== XP_001490739.1, phosphatidylethanolamine-binding protein 1, Equus caballus ==

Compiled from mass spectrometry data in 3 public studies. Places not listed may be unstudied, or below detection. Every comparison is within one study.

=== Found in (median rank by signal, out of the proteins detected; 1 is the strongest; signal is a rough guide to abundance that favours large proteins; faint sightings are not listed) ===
  conceptus	no. 140 of 730 (1 study)
  gluteal muscle	no. 120 of 310 (1 study)

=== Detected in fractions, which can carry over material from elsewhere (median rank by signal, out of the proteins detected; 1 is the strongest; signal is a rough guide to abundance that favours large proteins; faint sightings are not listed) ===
  uterine fluid, extracellular vesicles	no. 220 of 950 (1 study)